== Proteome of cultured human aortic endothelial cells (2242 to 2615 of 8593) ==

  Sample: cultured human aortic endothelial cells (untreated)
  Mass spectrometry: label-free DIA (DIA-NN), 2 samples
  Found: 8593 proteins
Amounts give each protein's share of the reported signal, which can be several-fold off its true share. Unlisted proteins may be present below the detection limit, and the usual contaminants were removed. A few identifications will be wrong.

gene_name,name,abundance (ppm)
NEMF,Ribosome quality control complex subunit NEMF,50
EFNB1,Ephrin-B1,50
DDX18,ATP-dependent RNA helicase DDX18,50
RDH11,Retinol dehydrogenase 11,50
PEF1,Peflin,50
YTHDF2,YTH domain-containing family protein 2,50
FGF2,Fibroblast growth factor 2,50
PKLR,Pyruvate kinase PKLR,50
DUSP3,Dual specificity protein phosphatase 3,50
TKTL2,Transketolase-like protein 2,49
POLR2E,"DNA-directed RNA polymerases I, II, and III subunit RPABC1",49
MRPL47,Large ribosomal subunit protein uL29m,49
NUP85,Nuclear pore complex protein Nup85,49
TSG101,Tumor susceptibility gene 101 protein,49
MCM4,DNA replication licensing factor MCM4,49
CASP6,Caspase-6,49
VPS35L,VPS35 endosomal protein-sorting factor-like,49
SCFD1,Sec1 family domain-containing protein 1,49
USP47,Ubiquitin carboxyl-terminal hydrolase 47,49
RANBP3,Ran-binding protein 3,49
EIF2B4,Translation initiation factor eIF2B subunit delta,49
POLR2A,DNA-directed RNA polymerase II subunit RPB1,49
JAK1,Tyrosine-protein kinase JAK1,49
AGRN,Agrin,49
POP1,Ribonucleases P/MRP protein subunit POP1,49
P3H4,Endoplasmic reticulum protein SC65,49
NOP16,Nucleolar protein 16,49
EPS15,Epidermal growth factor receptor substrate 15,49
CALCRL,Calcitonin gene-related peptide type 1 receptor,49
ECI1,"Enoyl-CoA delta isomerase 1, mitochondrial",49
CLPTM1,Putative lipid scramblase CLPTM1,49
FTSJ3,pre-rRNA 2'-O-ribose RNA methyltransferase FTSJ3,49
PEX11B,Peroxisomal membrane protein 11B,49
EMC1,ER membrane protein complex subunit 1,49
WDR18,WD repeat-containing protein 18,49
MEMO1,Protein MEMO1,49
ARPC1A,Actin-related protein 2/3 complex subunit 1A,49
QTRT1,Queuine tRNA-ribosyltransferase catalytic subunit 1,49
FIP1L1,Pre-mRNA 3'-end-processing factor FIP1,49
TMEM263,Transmembrane protein 263,49
GBF1,Golgi-specific brefeldin A-resistance guanine nucleotide exchange factor 1,49
HECTD3,E3 ubiquitin-protein ligase HECTD3,49
ARFGAP2,ADP-ribosylation factor GTPase-activating protein 2,49
CDC42EP2,Cdc42 effector protein 2,49
CCS,Copper chaperone for superoxide dismutase,49
GMPPA,Mannose-1-phosphate guanylyltransferase regulatory subunit alpha,48
RRAGC,Ras-related GTP-binding protein C,48
ABHD10,"Palmitoyl-protein thioesterase ABHD10, mitochondrial",48
CDK1,Cyclin-dependent kinase 1,48
TMX4,Thioredoxin-related transmembrane protein 4,48
ATG7,Ubiquitin-like modifier-activating enzyme ATG7,48
ITPR3,"Inositol 1,4,5-trisphosphate-gated calcium channel ITPR3",48
NUP107,Nuclear pore complex protein Nup107,48
RASA1,Ras GTPase-activating protein 1,48
CDK5RAP3,CDK5 regulatory subunit-associated protein 3,48
ASL,Argininosuccinate lyase,48
PPP6C,Serine/threonine-protein phosphatase 6 catalytic subunit,48
CCDC93,Coiled-coil domain-containing protein 93,48
RAB21,Ras-related protein Rab-21,48
WNK1,Serine/threonine-protein kinase WNK1,48
TMED4,Transmembrane emp24 domain-containing protein 4,48
CPD,Carboxypeptidase D,48
HEATR1,HEAT repeat-containing protein 1,48
LRRC8A,Volume-regulated anion channel subunit LRRC8A,48
NOL7,U3 small nucleolar RNA-associated protein NOL7,48
CFAP20,Cilia- and flagella-associated protein 20,48
BCL2L13,Bcl-2-like protein 13,48
MRPL13,Large ribosomal subunit protein uL13m,48
MTREX,Exosome RNA helicase MTR4,48
GOLPH3L,Golgi phosphoprotein 3-like,47
TRIP13,Pachytene checkpoint protein 2 homolog,47
LAMTOR2,Ragulator complex protein LAMTOR2,47
HAT1,Histone acetyltransferase type B catalytic subunit,47
MICOS13,MICOS complex subunit MIC13,47
SYNE3,Nesprin-3,47
BRK1,Protein BRICK1,47
TRO/MAGED2,Trophinin,47
PRPF38A,Pre-mRNA-splicing factor 38A,47
VTI1B,Vesicle transport through interaction with t-SNAREs homolog 1B,47
FKBP14,Peptidyl-prolyl cis-trans isomerase FKBP14,47
LAMTOR3,Ragulator complex protein LAMTOR3,47
MRPS22,Small ribosomal subunit protein mS22,47
AGO2,Protein argonaute-2,47
LUC7L3,Luc7-like protein 3,47
PMPCB,Mitochondrial-processing peptidase subunit beta,47
USP6NL,USP6 N-terminal-like protein,47
MTMR12,Myotubularin-related protein 12,47
TMED3,Transmembrane emp24 domain-containing protein 3,47
CHRAC1,Chromatin accessibility complex protein 1,47
TCAF2,TRPM8 channel-associated factor 2,47
PICALM,Phosphatidylinositol-binding clathrin assembly protein,47
DPP9,Dipeptidyl peptidase 9,47
ARMT1,Damage-control phosphatase ARMT1,47
SUPT4H1,Transcription elongation factor SPT4,47
HDGFL2,Hepatoma-derived growth factor-related protein 2,47
RRP12,RRP12-like protein,47
SYNJ2BP,Synaptojanin-2-binding protein,47
CLIP1,CAP-Gly domain-containing linker protein 1,47
NUP133,Nuclear pore complex protein Nup133,47
MAPRE2,Microtubule-associated protein RP/EB family member 2,47
ZNF598,E3 ubiquitin-protein ligase ZNF598,47
SELENON,Selenoprotein N,47
TUT4,Terminal uridylyltransferase 4,47
IBA57,"Iron-sulfur cluster assembly factor IBA57, mitochondrial",47
SMN1,Survival motor neuron protein,47
SRP54,Signal recognition particle subunit SRP54,47
NAA50,N-alpha-acetyltransferase 50,47
ASMTL,Probable bifunctional dTTP/UTP pyrophosphatase/methyltransferase protein,46
EPN1,Epsin-1,46
SMARCA5,SWI/SNF-related matrix-associated actin-dependent regulator of chromatin subfamily A member 5,46
PGGHG,Protein-glucosylgalactosylhydroxylysine glucosidase,46
CRYGC,Gamma-crystallin C,46
NUBP2,Cytosolic Fe-S cluster assembly factor NUBP2,46
U2SURP,U2 snRNP-associated SURP motif-containing protein,46
DNAJA3,"DnaJ homolog subfamily A member 3, mitochondrial",46
SAFB2,Scaffold attachment factor B2,46
NUDT9,"ADP-ribose pyrophosphatase, mitochondrial",46
THUMPD1,THUMP domain-containing protein 1,46
GIT1,ARF GTPase-activating protein GIT1,46
ILKAP,Integrin-linked kinase-associated serine/threonine phosphatase 2C,46
NR2F1/NR2F2,COUP transcription factor 1,46
TAGLN,Transgelin,46
EIF2B1,Translation initiation factor eIF2B subunit alpha,46
MT-ND1,NADH-ubiquinone oxidoreductase chain 1,46
DNAJC1,DnaJ homolog subfamily C member 1,46
URM1,Ubiquitin-related modifier 1,46
DYNLT1,Dynein light chain Tctex-type 1,46
SQSTM1,Sequestosome-1,46
CETN2,Centrin-2,46
CLPP,"ATP-dependent Clp protease proteolytic subunit, mitochondrial",46
CRYL1,Lambda-crystallin homolog,46
NCBP2,Nuclear cap-binding protein subunit 2,46
PBXIP1,Pre-B-cell leukemia transcription factor-interacting protein 1,46
TRMT10C,tRNA methyltransferase 10 homolog C,46
DPY19L1,Protein C-mannosyl-transferase DPY19L1,46
SEPTIN8,Septin-8,46
NUP88,Nuclear pore complex protein Nup88,46
YARS2,"Tyrosine--tRNA ligase, mitochondrial",46
PLAUR,Urokinase plasminogen activator surface receptor,46
LPCAT1,Lysophosphatidylcholine acyltransferase 1,46
DNAJC7,DnaJ homolog subfamily C member 7,46
BDH2,Dehydrogenase/reductase SDR family member 6,46
TMEM11,"Transmembrane protein 11, mitochondrial",46
SRGN,Serglycin,46
CNOT3,CCR4-NOT transcription complex subunit 3,46
MTHFD2,"Bifunctional methylenetetrahydrofolate dehydrogenase/cyclohydrolase, mitochondrial",46
NUP153,Nuclear pore complex protein Nup153,45
SULF2,Extracellular sulfatase Sulf-2,45
DHRS7,Dehydrogenase/reductase SDR family member 7,45
PLAA,Phospholipase A-2-activating protein,45
EIF2AK2,"Interferon-induced, double-stranded RNA-activated protein kinase",45
RP2,Protein XRP2,45
MAN2B2,Epididymis-specific alpha-mannosidase,45
ITGB5,Integrin beta-5,45
EXOSC1,Exosome complex component CSL4,45
DDX39A,ATP-dependent RNA helicase DDX39A,45
RBMS2,"RNA-binding motif, single-stranded-interacting protein 2",45
TCEAL1,Transcription elongation factor A protein-like 1,45
MTMR6,"Phosphatidylinositol-3,5-bisphosphate 3-phosphatase MTMR6",45
ENTPD1,Ectonucleoside triphosphate diphosphohydrolase 1,45
RRP1,Ribosomal RNA processing protein 1 homolog A,45
MAP7D1,MAP7 domain-containing protein 1,45
UBTD2/UBTD1,Ubiquitin domain-containing protein 2,45
BMS1,Ribosome biogenesis protein BMS1 homolog,45
CHMP4A,Charged multivesicular body protein 4a,45
TMPO,"Lamina-associated polypeptide 2, isoform alpha",45
WBP11,WW domain-binding protein 11,45
AFG3L2,Mitochondrial inner membrane m-AAA protease component AFG3L2,45
NDRG4,Protein NDRG4,45
NDUFA6,NADH dehydrogenase [ubiquinone] 1 alpha subcomplex subunit 6,45
VPS18,Vacuolar protein sorting-associated protein 18 homolog,45
MRPL58,Large ribosomal subunit protein mL62,45
MRPL1,Large ribosomal subunit protein uL1m,45
PCCA,"Propionyl-CoA carboxylase alpha chain, mitochondrial",45
OGFR,Opioid growth factor receptor,45
GNPDA2,Glucosamine-6-phosphate deaminase 2,45
DCTN4,Dynactin subunit 4,45
TNPO2,Transportin-2,45
DDI2,Protein DDI1 homolog 2,45
EIF4E2,Eukaryotic translation initiation factor 4E type 2,45
YIPF4,Protein YIPF4,45
CRAT,Carnitine O-acetyltransferase,44
AASDHPPT,L-aminoadipate-semialdehyde dehydrogenase-phosphopantetheinyl transferase,44
CPSF3,Cleavage and polyadenylation specificity factor subunit 3,44
DERA,Deoxyribose-phosphate aldolase,44
GIMAP1,GTPase IMAP family member 1,44
TMEM87A,Transmembrane protein 87A,44
METTL1,tRNA (guanine-N(7)-)-methyltransferase,44
EMC8,ER membrane protein complex subunit 8,44
REL,Proto-oncogene c-Rel,44
SYNM,Synemin,44
SUOX,"Sulfite oxidase, mitochondrial",44
SLC35B2,Adenosine 3'-phospho 5'-phosphosulfate transporter 1,44
PSMD10,26S proteasome non-ATPase regulatory subunit 10,44
PTX3,Pentraxin-related protein PTX3,44
CNOT2,CCR4-NOT transcription complex subunit 2,44
TOP2B,DNA topoisomerase 2-beta,44
ABLIM1,Actin-binding LIM protein 1,44
ECD,Protein ecdysoneless homolog,44
PRKAA1,5'-AMP-activated protein kinase catalytic subunit alpha-1,44
GLMP,Glycosylated lysosomal membrane protein,44
FRYL,Protein furry homolog-like,44
ACAT2,"Acetyl-CoA acetyltransferase, cytosolic",44
FAM241A,Uncharacterized protein FAM241A,44
SUMF1,Formylglycine-generating enzyme,44
FKBP11,Peptidyl-prolyl cis-trans isomerase FKBP11,44
ASPSCR1,Tether containing UBX domain for GLUT4,44
LIG4,DNA ligase 4,44
BPNT2,"Golgi-resident adenosine 3',5'-bisphosphate 3'-phosphatase",44
EIF3M,Eukaryotic translation initiation factor 3 subunit M,44
PPP6R3,Serine/threonine-protein phosphatase 6 regulatory subunit 3,44
MRPL23,Large ribosomal subunit protein uL23m,43
MYO5B/MYO5A,Unconventional myosin-Vb,43
SPTBN2,"Spectrin beta chain, non-erythrocytic 2",43
NOSIP,Nitric oxide synthase-interacting protein,43
NVL,Nuclear valosin-containing protein-like,43
RHOB,Rho-related GTP-binding protein RhoB,43
PKIG,cAMP-dependent protein kinase inhibitor gamma,43
MRPL16,Large ribosomal subunit protein uL16m,43
ANGPTL4,Angiopoietin-related protein 4,43
SRPK1,SRSF protein kinase 1,43
PAWR,PRKC apoptosis WT1 regulator protein,43
PRKD2,Serine/threonine-protein kinase D2,43
MRPS2,Small ribosomal subunit protein uS2m,43
NUP62,Nuclear pore glycoprotein p62,43
TMBIM6,Bax inhibitor 1,43
HS1BP3,HCLS1-binding protein 3,43
CDK17,Cyclin-dependent kinase 17,43
MICOS10,MICOS complex subunit MIC10,43
PLPP3,Phospholipid phosphatase 3,43
ALDH16A1,Aldehyde dehydrogenase family 16 member A1,43
TBC1D13,TBC1 domain family member 13,43
STAM2,Signal transducing adapter molecule 2,43
RAB3GAP2,Rab3 GTPase-activating protein non-catalytic subunit,43
MRC2,C-type mannose receptor 2,43
FUCA1,Tissue alpha-L-fucosidase,43
ERI3,ERI1 exoribonuclease 3,43
M6PR,Cation-dependent mannose-6-phosphate receptor,43
VAC14,Protein VAC14 homolog,43
FN3KRP,Ketosamine-3-kinase,43
MAP2K2,Dual specificity mitogen-activated protein kinase kinase 2,43
HINT2,Adenosine 5'-monophosphoramidase HINT2,43
NUP188,Nucleoporin NUP188,43
PMPCA,Mitochondrial-processing peptidase subunit alpha,43
EOGT,EGF domain-specific O-linked N-acetylglucosamine transferase,43
MAPK14,Mitogen-activated protein kinase 14,43
STAM,Signal transducing adapter molecule 1,43
ALDH1B1,"Aldehyde dehydrogenase X, mitochondrial",43
MESD,LRP chaperone MESD,43
SVIL,Supervillin,43
FSTL1,Follistatin-related protein 1,43
ADPGK,ADP-dependent glucokinase,43
CRELD2,Protein disulfide isomerase CRELD2,43
EBNA1BP2,Probable rRNA-processing protein EBP2,43
GET4,Golgi to ER traffic protein 4 homolog,43
ADAM9,Disintegrin and metalloproteinase domain-containing protein 9,43
INTS1,Integrator complex subunit 1,43
BYSL,Bystin,43
TRAM1,Translocating chain-associated membrane protein 1,43
TIMM50,Mitochondrial import inner membrane translocase subunit TIM50,43
NSA2,Ribosome biogenesis protein NSA2 homolog,43
SMDT1,"Essential MCU regulator, mitochondrial",43
TMEM97,Sigma intracellular receptor 2,42
SH3GLB2,Endophilin-B2,42
PDE12,"2',5'-phosphodiesterase 12",42
LDAH,Lipid droplet-associated hydrolase,42
GNPNAT1,Glucosamine 6-phosphate N-acetyltransferase,42
ARHGAP29,Rho GTPase-activating protein 29,42
CDIPT,CDP-diacylglycerol--inositol 3-phosphatidyltransferase,42
ACOT13,Acyl-coenzyme A thioesterase 13,42
SEC24B,Protein transport protein Sec24B,42
POGLUT1,Protein O-glucosyltransferase 1,42
SF3B4,Splicing factor 3B subunit 4,42
CDK11B/CDK11A,Cyclin-dependent kinase 11B,42
ARFGAP3,ADP-ribosylation factor GTPase-activating protein 3,42
CAPG,Macrophage-capping protein,42
STUB1,E3 ubiquitin-protein ligase CHIP,42
FNBP1L,Formin-binding protein 1-like,42
DST,Dystonin,42
ACSL1,Long-chain-fatty-acid--CoA ligase 1,42
MOV10,Helicase MOV-10,42
EIF2B2,Translation initiation factor eIF2B subunit beta,42
EXOC8,Exocyst complex component 8,42
JAM3,Junctional adhesion molecule C,42
GOLGA3,Golgin subfamily A member 3,42
MRPS6,Small ribosomal subunit protein bS6m,42
UBE2G2,Ubiquitin-conjugating enzyme E2 G2,42
MRPS7,Small ribosomal subunit protein uS7m,42
BCAS2,Pre-mRNA-splicing factor SPF27,42
HDHD5,Haloacid dehalogenase-like hydrolase domain-containing 5,42
COA4,"Cytochrome c oxidase assembly factor 4 homolog, mitochondrial",42
SIPA1,Signal-induced proliferation-associated protein 1,42
EMC4,ER membrane protein complex subunit 4,42
PTGES2,Prostaglandin E synthase 2,42
MICAL3,[F-actin]-monooxygenase MICAL3,42
CSNK2A2,Casein kinase II subunit alpha',42
CARS2,"Probable cysteine--tRNA ligase, mitochondrial",42
SYNGR2,Synaptogyrin-2,42
MSH6,DNA mismatch repair protein Msh6,42
ARFGAP1,ADP-ribosylation factor GTPase-activating protein 1,42
NAPRT,Nicotinate phosphoribosyltransferase,42
GCA,Grancalcin,42
DOCK7,Dedicator of cytokinesis protein 7,42
STRN,Striatin,42
UBE2A,Ubiquitin-conjugating enzyme E2 A,42
ATG3,Ubiquitin-like-conjugating enzyme ATG3,41
CTBP1,C-terminal-binding protein 1,41
DCTN5,Dynactin subunit 5,41
DDX54,ATP-dependent RNA helicase DDX54,41
HSDL2,Hydroxysteroid dehydrogenase-like protein 2,41
TANC1,Protein TANC1,41
MCRIP1,Mapk-regulated corepressor-interacting protein 1,41
ARHGEF2,Rho guanine nucleotide exchange factor 2,41
ADAM15,Disintegrin and metalloproteinase domain-containing protein 15,41
TBC1D9B,TBC1 domain family member 9B,41
SLC2A1,"Solute carrier family 2, facilitated glucose transporter member 1",41
SELENOH,Selenoprotein H,41
DTD1,D-aminoacyl-tRNA deacylase 1,41
SMC4,Structural maintenance of chromosomes protein 4,41
ALCAM,CD166 antigen,41
TYMS,Thymidylate synthase,41
UPF2,Regulator of nonsense transcripts 2,41
EIF1B/EIF1,Eukaryotic translation initiation factor 1b,41
MTX2,Metaxin-2,41
MRPL40,Large ribosomal subunit protein mL40,41
PPFIBP1,Liprin-beta-1,41
SIAE,Sialate O-acetylesterase,41
WASH3P/WASH2P,Putative WAS protein family homolog 3,41
MRPS25,Small ribosomal subunit protein mS25,41
WASHC3,WASH complex subunit 3,41
VAMP7,Vesicle-associated membrane protein 7,41
NEK9,Serine/threonine-protein kinase Nek9,41
RNF181,E3 ubiquitin-protein ligase RNF181,41
NUP160,Nuclear pore complex protein Nup160,41
CPSF2,Cleavage and polyadenylation specificity factor subunit 2,41
SIRPA,Tyrosine-protein phosphatase non-receptor type substrate 1,41
S1PR1,Sphingosine 1-phosphate receptor 1,41
MMS19,MMS19 nucleotide excision repair protein homolog,41
DGKA,Diacylglycerol kinase alpha,41
DDX24,ATP-dependent RNA helicase DDX24,41
STK3,Serine/threonine-protein kinase 3,41
ATP6V1H,V-type proton ATPase subunit H,41
EGLN1,Egl nine homolog 1,41
SCLY,Selenocysteine lyase,40
NOL4L,Nucleolar protein 4-like,40
IVD,"Isovaleryl-CoA dehydrogenase, mitochondrial",40
ISOC2,Isochorismatase domain-containing protein 2,40
DOHH,Deoxyhypusine hydroxylase,40
FOCAD,Focadhesin,40
SART1,U4/U6.U5 tri-snRNP-associated protein 1,40
PREX1,"Phosphatidylinositol 3,4,5-trisphosphate-dependent Rac exchanger 1 protein",40
CNPY4,Protein canopy homolog 4,40
POLR2I,DNA-directed RNA polymerase II subunit RPB9,40
PGGT1B,Geranylgeranyl transferase type-1 subunit beta,40
SULT1E1,Sulfotransferase 1E1,40
GNB4,Guanine nucleotide-binding protein subunit beta-4,40
NHLRC2,NHL repeat-containing protein 2,40
TEK,Angiopoietin-1 receptor,40
PRKCA,Protein kinase C alpha type,40
TMEM214,Transmembrane protein 214,40
RFK,Riboflavin kinase,40
TOM1L2,TOM1-like protein 2,40
FLI1,Friend leukemia integration 1 transcription factor,40
UTP15,U3 small nucleolar RNA-associated protein 15 homolog,40
SMC2,Structural maintenance of chromosomes protein 2,40
HNRNPLL,Heterogeneous nuclear ribonucleoprotein L-like,40
IL33,Interleukin-33,40
ATP5IF1,"ATPase inhibitor, mitochondrial",40
RRAGB/RRAGA,Ras-related GTP-binding protein B,40
RAE1,mRNA export factor RAE1,40
RAVER1,Ribonucleoprotein PTB-binding 1,40
PRPF4,U4/U6 small nuclear ribonucleoprotein Prp4,40
SLC25A20,Mitochondrial carnitine/acylcarnitine carrier protein,40
MDK,Midkine,40